**CMTR1 (Cap-specific mRNA (nucleoside-2'-O-)-methyltransferase 1), Gallus gallus**

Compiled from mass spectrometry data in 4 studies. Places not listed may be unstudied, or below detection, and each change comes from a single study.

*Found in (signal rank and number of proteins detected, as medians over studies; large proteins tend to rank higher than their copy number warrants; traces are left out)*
• bursa of Fabricius (Gallus gallus with Reticuloendotheliosis virus)	no. 1800 of 5600 (1 study)
• chondrogenic micromass culture	no. 2900 of 5900 (1 study)

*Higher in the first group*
• ALV-J infection (7 dpi) vs uninfected control, in liver of chickens: 1.9-fold (n=4)

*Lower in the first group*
• day 15 vs day 1 of chondrogenic culture, in chondrogenic micromass cultures from chicken embryonic limb bud chondroprogenitor cells: 1.9-fold (n=3)

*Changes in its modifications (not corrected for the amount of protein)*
• S120 phosphorylation (F1NAT2): 4 h incubation at 37.8 °C vs diapause, in chicken embryos (blastoderm): 1.7-fold higher (n=3)